## Uncharacterized protein (A0A287US88) in Hordeum vulgare

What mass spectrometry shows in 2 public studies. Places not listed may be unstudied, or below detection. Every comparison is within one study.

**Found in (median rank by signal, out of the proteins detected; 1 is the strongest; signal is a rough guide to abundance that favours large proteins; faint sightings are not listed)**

- root tip | rank 330 of 3900 (1 study)
- root | rank 420 of 1900 (1 study)
- shoot | rank 560 of 1800 (1 study)

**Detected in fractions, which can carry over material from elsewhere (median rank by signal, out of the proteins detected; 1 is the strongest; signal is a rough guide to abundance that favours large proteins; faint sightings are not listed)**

- root tip, chromosome-depleted fraction | rank 730 of 4200 (1 study)
- root tip, chromosomes | rank 720 of 3400 (1 study)